rnp-5, RRM domain-containing protein in Caenorhabditis elegans [Q21155]

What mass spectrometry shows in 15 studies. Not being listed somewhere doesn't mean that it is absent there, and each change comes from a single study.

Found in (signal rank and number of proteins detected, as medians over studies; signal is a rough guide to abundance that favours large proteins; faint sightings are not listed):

- young adult [rank 1400 of 5400 (1 study)]
- gonad [rank 1000 of 2500 (1 study)]
- whole organism [rank 1600 of 4500 (4 studies, 1200 to 2400)]
- whole body [rank 2000 of 5100 (4 studies, 1500 to 2800)]
- whole animal [rank 2400 of 4300 (1 study)]

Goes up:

- whole L1 larvae of Caenorhabditis elegans (wild type N2) | UV-B (60 mJ/cm2, 6 h) vs mock treatment | 1.6× (n=5)
- insoluble protein aggregates from Caenorhabditis elegans | day 6 vs day 0, wild type | 8.8× (n=3)
- whole Caenorhabditis elegans worms | ufd-3 mutant vs wild type | 1.9× (n=3)

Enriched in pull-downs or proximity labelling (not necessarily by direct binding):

- streptavidin bead pull-downs from gravid adult Caenorhabditis elegans lysate | unmodified C RNA bait vs beads only | quantified only in unmodified C (n=3)

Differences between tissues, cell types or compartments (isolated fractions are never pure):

- Caenorhabditis elegans | gonad vs intestine, single-worm tissue | 11× higher (n=6)
- Caenorhabditis elegans | gonad vs intestine, tissue pooled from five worms | 4.2× higher (n=4)